TGGT1_221210 (Peptidyl-prolyl cis-trans isomerase) in Toxoplasma gondii

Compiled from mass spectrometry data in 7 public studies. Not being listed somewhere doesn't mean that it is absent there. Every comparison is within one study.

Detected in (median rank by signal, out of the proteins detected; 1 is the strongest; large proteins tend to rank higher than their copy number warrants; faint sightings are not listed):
* cultured cells [no. 45 of 2600 (1 study)]
* tachyzoites [no. 100 of 4400 (3 studies, 44 to 470)]

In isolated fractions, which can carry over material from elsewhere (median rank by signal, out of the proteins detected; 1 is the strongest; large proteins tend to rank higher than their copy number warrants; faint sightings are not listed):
* tachyzoites, vesicle-depleted supernatant [no. 10 of 510 (1 study)]
* tachyzoites, secreted proteins [no. 18 of 610 (1 study)]
* tachyzoites, cytoskeleton [no. 190 of 980 (1 study)]

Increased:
* Toxoplasma gondii infection vs uninfected [cultured human cells]: quantified only in infected (n=6)